**Transcription factor VHR1 (VHR1), Saccharomyces cerevisiae**

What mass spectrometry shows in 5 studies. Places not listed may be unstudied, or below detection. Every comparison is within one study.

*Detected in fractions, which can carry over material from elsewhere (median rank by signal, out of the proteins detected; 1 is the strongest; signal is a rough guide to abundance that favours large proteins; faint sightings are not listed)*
• cultured cells, chromatin: rank 1100 of 4600 (1 study)

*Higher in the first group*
• nitrogen limitation (C/N 30) vs carbon limitation, in Saccharomyces cerevisiae chemostat cultures at dilution rate 0.2 per hour: 2.1-fold (n=2)
• nitrogen limitation (C/N 50) vs carbon limitation, in Saccharomyces cerevisiae chemostat cultures at dilution rate 0.2 per hour: 2.3-fold (n=2)
• nitrogen limitation (C/N 115) vs carbon limitation, in Saccharomyces cerevisiae chemostat cultures at dilution rate 0.2 per hour: 2.4-fold (n=2)
• oleate vs glucose as carbon source, in whole cells of Saccharomyces cerevisiae strain BY4741: 1.8-fold (n=4)

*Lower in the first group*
• Zeocin vs untreated, in wild-type cells, in chromatin fraction of alpha-factor G1-arrested Saccharomyces cerevisiae cells: 2-fold (n=3)
• PAN3 deletion vs wild type, in Saccharomyces cerevisiae cells: 1.7-fold (n=4)